**DDOST – Dolichyl-diphosphooligosaccharide--protein glycosyltransferase 48 kDa subunit in Cavia porcellus [H0UZD0]**

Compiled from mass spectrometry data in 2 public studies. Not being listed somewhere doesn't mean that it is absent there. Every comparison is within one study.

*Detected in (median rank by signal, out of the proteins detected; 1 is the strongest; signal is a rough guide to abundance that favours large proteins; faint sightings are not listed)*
- sclera — no. 530 of 6100 (1 study)
- choroid — no. 900 of 6700 (1 study)
- cochlea — no. 480 of 1300 (1 study)
- retina — no. 1100 of 6600 (1 study)